soluble epoxide hydrolase (At4g02340), Arabidopsis thaliana [AT4G02340]

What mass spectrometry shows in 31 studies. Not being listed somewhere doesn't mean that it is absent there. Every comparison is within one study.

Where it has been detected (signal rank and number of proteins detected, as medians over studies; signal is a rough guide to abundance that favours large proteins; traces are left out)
- seed  no. 760 of 7800 (1 study)
- dry seed  no. 490 of 2800 (1 study)
- cell suspension culture  no. 1200 of 4800 (1 study)
- cultured cells  no. 1200 of 3500 (3 studies, 1100 to 3000)
- root  no. 2000 of 7100 (4 studies, 1500 to 2800)
- leaf epidermis  no. 1600 of 3700 (1 study)
- shoot  no. 2200 of 6000 (3 studies, 1000 to 2300)
- leaf  no. 1600 of 2800 (3 studies, 1300 to 2100)
- leaf epidermis (Arabidopsis thaliana with Fusarium graminearum)  no. 1900 of 3600 (1 study)
- seedling  no. 2600 of 4900 (10 studies, middle half 2200 to 2800)
- whole plant  no. 2500 of 4600 (5 studies, 1800 to 4900)

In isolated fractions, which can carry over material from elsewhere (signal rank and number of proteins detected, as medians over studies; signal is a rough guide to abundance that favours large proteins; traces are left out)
- cell suspension culture, soluble fraction  no. 690 of 6000 (1 study)
- hypocotyl, cytosol  no. 810 of 2900 (1 study)
- seed, monosomes  no. 1200 of 6300 (1 study)
- seed, polysomes  no. 1200 of 5300 (1 study)

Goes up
- seeds of Arabidopsis thaliana accession Cvi-0 vs seeds of Arabidopsis thaliana accession Col-0 | Cvi-0 vs Col-0, imbibed seeds, monosomal fraction | 2.1× (n=3)
- whole seedlings of Arabidopsis thaliana Col-0 grown 3 days in the dark | 24 h white light vs 0 h (etiolated) | 1.6× (n=3)
- whole seedlings of Arabidopsis thaliana Col-0 grown 3 days in the dark | 72 h white light vs 0 h (etiolated) | 2.6× (n=3)
- whole seedlings of Arabidopsis thaliana Col-0 grown 3 days in the dark | 96 h white light vs 0 h (etiolated) | 2.3× (n=3)
- Arabidopsis thaliana Col-0 plants | carbon starvation vs control with carbon | 1.9× (n=4)
- Arabidopsis thaliana Col-0 plants | nitrogen starvation vs control with nitrogen | 1.8× (n=4)
- Arabidopsis thaliana plants | carbon starvation vs control with carbon, in atg5 knockout | 3.4× (n=4)
- Arabidopsis thaliana plants | nitrogen starvation vs control with nitrogen, in atg5 knockout | 2.7× (n=4); this study has 4 more such comparisons

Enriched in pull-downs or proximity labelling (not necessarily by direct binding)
- anti-HA immunoprecipitates from Arabidopsis thaliana seedlings | 3HA-FBW2 pull-down in ago1-27 mutant vs Col-0 control | quantified only in FBW2 in ago1-27 (n=4)